# SDR39U1 (short chain dehydrogenase/reductase family 39U, member 1) in Equus caballus [ENSECAP00000020684]

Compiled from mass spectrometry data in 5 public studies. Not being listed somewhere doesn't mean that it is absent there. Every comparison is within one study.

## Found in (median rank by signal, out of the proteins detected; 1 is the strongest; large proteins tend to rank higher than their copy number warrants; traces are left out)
right ventricle	rank 900 of 4600 (1 study)
left ventricle	rank 880 of 3600 (2 studies, 760 to 990)
right atrium	rank 1200 of 3900 (2 studies, 1100 to 1200)
left atrium	rank 1200 of 3100 (3 studies, 1200 to 1400)
articular cartilage	rank 2100 of 3000 (1 study)
superficial digital flexor tendon	rank 2800 of 4600 (1 study)